== Proteins in roots of pea genotype k-8274 co-inoculated with rhizobia and arbuscular mycorrhizal fungi ==

Roots come from four-week-old pea (Pisum sativum) plants of genotype k-8274 (cultivar Vendevil), which responds strongly to beneficial soil microbes with increased seed weight. The plants grew in non-sterile soil and were inoculated with Rhizobium leguminosarum bv. viciae together with a mixture of arbuscular mycorrhizal fungi. The rhizobia fix nitrogen inside root nodules, and the fungi colonize the root cortex.

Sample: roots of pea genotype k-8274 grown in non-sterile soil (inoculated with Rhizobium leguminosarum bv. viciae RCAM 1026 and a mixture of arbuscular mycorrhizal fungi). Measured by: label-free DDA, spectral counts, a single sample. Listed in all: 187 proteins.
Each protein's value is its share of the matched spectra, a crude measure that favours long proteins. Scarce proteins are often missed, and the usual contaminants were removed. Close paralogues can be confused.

Rank	Gene name	Name	Abundance (ppm)
1	Sus1	Sucrose synthase	39000
2	KIW84_045821	Lipoxygenase	30000
3	KIW84_045830	Lipoxygenase	21000
4	KIW84_032937	5-methyltetrahydropteroyltriglutamate--homocysteine S-methyltransferase	18000
5	KIW84_015779	Actin	15000
6	KIW84_021950	Fructose-bisphosphate aldolase	13000
7	KIW84_054678	Histidine kinase/HSP90-like ATPase domain-containing protein	12000
8	KIW84_053535	Glutamine synthetase	11000
9	ATPA	ATP synthase subunit alpha, mitochondrial	11000
10	KIW84_065960	ATP synthase subunit beta	11000
11	KIW84_076434	transketolase	11000
12	KIW84_031434	phosphopyruvate hydratase	9900
13	KIW84_044650	Bet v I/Major latex protein domain-containing protein	9900
14	KIW84_010284	Phosphoglycerate kinase	9400
15	APX1	L-ascorbate peroxidase, cytosolic	9400
16	KIW84_075768	Histone H2B	9400
17	KIW84_031828	Mediator of RNA polymerase II transcription subunit 37c	9400
18	GAPC1	Glyceraldehyde-3-phosphate dehydrogenase, cytosolic	9400
19	KIW84_072770	NAD(P)H dehydrogenase (quinone)	9400
20	Q06931	ABA-responsive protein ABR17	8200
21	KIW84_074055	Peptidyl-prolyl cis-trans isomerase	8200
22	KIW84_057850	Triose-phosphate isomerase	7600
23	KIW84_050533	Phenylcoumaran benzylic ether reductase Betv6	7600
24	KIW84_070671	Luminal-binding protein 4	7600
25	P68427	Histone H3.2	7000
26	SAMS-2	S-adenosylmethionine synthase	7000
27	KIW84_014619	Peroxidase	6400
28	KIW84_066255	Vacuolar proton pump subunit B	6400
29	KIW84_035858	6-phosphogluconate dehydrogenase, decarboxylating	6400
30	KIW84_063608	Malate dehydrogenase	6400
31	KIW84_042540	Peroxidase	6400
32	KIW84_024571	Peroxidase	6400
33	KIW84_071837	Tubulin alpha chain	6400
34	TUBB1	Tubulin beta-1 chain	5800
35	KIW84_024347	Lipoxygenase	5800
36	KIW84_044187	Malate dehydrogenase	5800
37	KIW84_052612	Protein disulfide-isomerase	5800
38	KIW84_052966	Adenosylhomocysteinase	5800
39	KIW84_013648	RNA helicase	5800
40	KIW84_021451	Isocitrate dehydrogenase	5800
41	KIW84_061963	Adenosine kinase	5800
42	Lox1:Ps:1	Lipoxygenase	5800
43	GS3A	Glutamine synthetase root isozyme A	5300
44	KIW84_034697	mitochondrial processing peptidase	5300
45	KIW84_020321	dihydrolipoyllysine-residue succinyltransferase	5300
46	KIW84_065008	Elongation factor 1-alpha	5300
47	KIW84_064624	Chaperonin CPN60-2, mitochondrial	5300
48	KIW84_022274	Annexin	5300
49	AS1	Asparagine synthetase, nodule [glutamine-hydrolyzing]	5300
50	KIW84_070386	Aldehyde dehydrogenase 1	5300
51	KIW84_034799	Pectinesterase	4700
52	KIW84_034786	Pectinesterase	4700
53	Q9XG89	14-3-3 domain-containing protein	4700
54	KIW84_076861	V-type proton ATPase catalytic subunit A	4700
55	KIW84_075354	Peroxidase	4700
56	GER1	Rhicadhesin receptor	4700
57	KIW84_034237	CCT-beta	4700
58	PIP2-2	Aquaporin PIP2-7	4700
59	KIW84_044611	Bet v I/Major latex protein domain-containing protein	4700
60	KIW84_042023	argininosuccinate synthase	4100
61	KIW84_020078	NADP-dependent oxidoreductase domain-containing protein	4100
62	Q41011	Elongation factor 1-alpha	4100
63	KIW84_030339	Palmitoyltransferase akr1	4100
64	KIW84_050993	GTP-binding nuclear protein	4100
65	KIW84_043710	aldehyde dehydrogenase (NAD(+))	4100
66	KIW84_056669	phosphoenolpyruvate carboxylase	4100
67	KIW84_021437	Glutathione S-transferase	4100
68	KIW84_010205	Nitrile-specifier protein 5	4100
69	KIW84_055775	ADP/ATP translocase	4100
70	KIW84_053045	NADP-dependent oxidoreductase domain-containing protein	3500
71	KIW84_070766	6-phosphogluconate dehydrogenase, decarboxylating	3500
72	KIW84_075698	UspA domain-containing protein	3500
73	KIW84_024590	Phenylcoumaran benzylic ether reductase Betv6	3500
74	KIW84_036279	Transaldolase	3500
75	KIW84_065976	Fructose-bisphosphate aldolase	3500
76	KIW84_040484	Plasma membrane ATPase	3500
77	KIW84_014095	GH18 domain-containing protein	3500
78	KIW84_066406	Chalcone-flavonone isomerase family protein	3500
79	KIW84_033850	2,3-bisphosphoglycerate-independent phosphoglycerate mutase	3500
80	KIW84_073203	Ferredoxin--nitrite reductase, chloroplastic	3500
81	IFR	Isoflavone reductase	3500
82	KIW84_061976	Cell division control protein 48 E	3500
83	KIW84_041659	malate dehydrogenase	3500
84	KIW84_011824	Uncharacterized protein	2900
85	KIW84_051690	14-3-3 domain-containing protein	2900
86	KIW84_046331	Phytocyanin domain-containing protein	2900
87	KIW84_014612	Peroxidase	2900
88	KIW84_034798	Pectinesterase	2900
89	KIW84_044616	Bet v I/Major latex protein domain-containing protein	2900
90	KIW84_074274	RRM domain-containing protein	2900
91	KIW84_071912	Adenosylhomocysteinase	2900
92	KIW84_014330	Proteinase B	2900
93	KIW84_041609	Eukaryotic translation initiation factor 5A	2900
94	KIW84_057505	AB hydrolase-1 domain-containing protein	2900
95	KIW84_015806	TATA-binding protein	2900
96	KIW84_070820	monodehydroascorbate reductase (NADH)	2900
97	KIW84_052090	60S ribosomal protein L6	2900
98	KIW84_014625	Peroxidase	2900
99	NDPK1	Nucleoside diphosphate kinase 1	2900
100	KIW84_040262	Cytosol aminopeptidase domain-containing protein	2900
101	KIW84_074695	Patellin-3	2900
102	KIW84_021667	Peroxidase	2900
103	KIW84_015908	Elongation factor 1-gamma	2900
104	AS2	Asparagine synthetase, root [glutamine-hydrolyzing]	2900
105	KIW84_070154	aspartate-semialdehyde dehydrogenase	2900
106	Q40977	Monodehydroascorbate reductase	2900
107	POR1	Outer plastidial membrane protein porin	2900
108	KIW84_061735	Succinate--CoA ligase	2900
109	KIW84_052968	Serine hydroxymethyltransferase	2900
110	KIW84_055426	glutathione transferase	2900
111	KIW84_035897	Pyruvate dehydrogenase E1 component subunit beta	2300
112	KIW84_057354	Aconitate hydratase	2300
113	KIW84_031801	Ras- protein RABE1a	2300
114	KIW84_061206	Bet v I/Major latex protein domain-containing protein	2300
115	KIW84_063536	FAD-binding PCMH-type domain-containing protein	2300
116	KIW84_043797	Pyruvate dehydrogenase E1 component subunit alpha	2300
117	KIW84_052879	60S ribosomal protein L17B	2300
118	P13239	Disease resistance response protein Pi176	2300
119	KIW84_031092	Ribosomal protein S5	2300
120	KIW84_050505	26S proteasome regulatory subunit S10B B	2300
121	Q41014	Ferredoxin--NADP reductase, root isozyme, chloroplastic	2300
122	KIW84_070826	40S ribosomal protein S10-3	2300
123	KIW84_073074	Phospholipase A1	2300
124	KIW84_011940	Mitochondrial porin	2300
125	KIW84_041225	H(+)-exporting diphosphatase	2300
126	KIW84_066408	Chalcone-flavonone isomerase family protein	2300
127	KIW84_071598	Cupin type-1 domain-containing protein	2300
128	KIW84_021659	Peroxidase	2300
129	KIW84_073807	Prohibitin	2300
130	KIW84_051820	Translin-1	2300
131	PIP20-2	Kunitz-type trypsin inhibitor-like 2 protein	2300
132	KIW84_057827	Histone H2A	2300
133	KIW84_073245	caffeoyl-CoA O-methyltransferase	2300
134	KIW84_044884	Annexin	2300
135	KIW84_014321	Acyl-CoA dehydrogenase ibr3	2300
136	KIW84_061277	Small ribosomal subunit protein uS5	2300
137	KIW84_014983	Glutamine synthetase	2300
138	KIW84_056181	Protein component of the small (40S) ribosomal subunit	2300
139	KIW84_014353	Disease resistance response protein Pi49	2300
140	KIW84_021576	CBS domain-containing protein cbsx3	1800
141	KIW84_032865	cytochrome-b5 reductase	1800
142	dhn-cog	Dehydrin-cognate	1800
143	KIW84_040333	ATP synthase subunit gamma, mitochondrial	1800
144	KIW84_041942	RNA-binding protein cp31b	1800
145	KIW84_013454	Glutamate decarboxylase	1800
146	pip2-1	Aquaporin PIP2-7	1800
147	KIW84_045998	Stem 28 kDa glycoprotein	1800
148	KIW84_032764	NAC-A/B domain-containing protein	1800
149	HSP1	Heat shock 70 kDa protein, mitochondrial	1800
150	KIW84_020062	Aspartate transaminase aat1	1800
151	KIW84_021532	H15 domain-containing protein	1800
152	KIW84_064087	Large ribosomal subunit protein eL22	1800
153	KIW84_033644	60S ribosomal protein L8-3	1800
154	KIW84_043148	Isocitrate dehydrogenase (NAD(+)) idh1	1800
155	KIW84_064704	Histone H2B	1800
156	KIW84_057810	50S ribosomal protein L23, chloroplastic	1800
157	KIW84_021630	Trans-cinnamate 4-monooxygenase	1800
158	KIW84_050016	chitinase	1800
159	KIW84_061329	Pre-tRNA nuclear export protein	1800
160	KIW84_076415	Pectinesterase	1800
161	PU1	Polyubiquitin	1800
162	KIW84_021447	UTP--glucose-1-phosphate uridylyltransferase	1800
163	KIW84_063245	Sieve element occlusion	1800
164	KIW84_061902	60S ribosomal protein L4	1800
165	KIW84_065891	D-3-phosphoglycerate dehydrogenase	1800
166	KIW84_074328	NAD(P)H dehydrogenase (quinone)	1800
167	KIW84_040318	Translation elongation factor EF1B beta/delta subunit guanine nucleotide exchange domain-containing protein	1800
168	KIW84_021041	40S ribosomal protein S4	1800
169	KIW84_035600	2-oxoglutarate dehydrogenase, mitochondrial	1800
170	KIW84_010293	Glyceraldehyde-3-phosphate dehydrogenase	1800
171	KIW84_040009	Elongation factor 1-gamma	1800
172	KIW84_071369	ATP synthase 24 kDa subunit, mitochondrial	1800
173	UPTG	Probable UDP-arabinopyranose mutase 1	1800
174	KIW84_065019	ATP synthase subunit d, mitochondrial	1800
175	PGAAIR	Ketol-acid reductoisomerase, chloroplastic	1800
176	KIW84_010327	Succinate-semialdehyde dehydrogenase	1800
177	KIW84_020638	Translation elongation factor EF1B beta/delta subunit guanine nucleotide exchange domain-containing protein	1800
178	Q03467	Glucan endo-1,3-beta-glucosidase	1800
179	KIW84_033999	Peroxidase	1800
180	KIW84_035577	Heat shock cognate 70 kDa protein 2	1800
181	KIW84_065864	arginase	1800
182	KIW84_074759	40S ribosomal protein S20-2	1800
183	KIW84_060807	Cytochrome b-c1 complex subunit 7	1800
184	LPD	Dihydrolipoyl dehydrogenase, mitochondrial	1800
185	KIW84_036069	UDP-glucose 6-dehydrogenase	1800
186	KIW84_014233	Plasma membrane-associated cation-binding protein 1	1800
187	KIW84_010005	NAD-dependent epimerase/dehydratase domain-containing protein	1800

Carbon metabolism dominates the top of the list: sucrose synthase, glycolytic enzymes and transketolase. Nodule asparagine synthetase and root glutamine synthetase point to assimilation of fixed nitrogen. A group of class III peroxidases and lipoxygenases is also prominent.